== Staphylococcus aureus SAUSA300_0905 – Putative adenylate cyclase ==

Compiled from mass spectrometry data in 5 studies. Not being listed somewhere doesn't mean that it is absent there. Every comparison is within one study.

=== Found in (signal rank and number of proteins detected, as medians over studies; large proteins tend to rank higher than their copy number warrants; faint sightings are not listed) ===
- cultured cells; #740 of 1500 (5 studies, 680 to 1200)

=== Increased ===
- secreted proteins from Staphylococcus aureus USA300 LAC cultures grown in TSB | 6 h vs 3 h of growth | 3.1-fold (n=4)

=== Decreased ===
- Staphylococcus aureus JE2 (MRSA) cultures grown on agar | growth on bovine serum vs growth on BHI | 1.6-fold (n=5)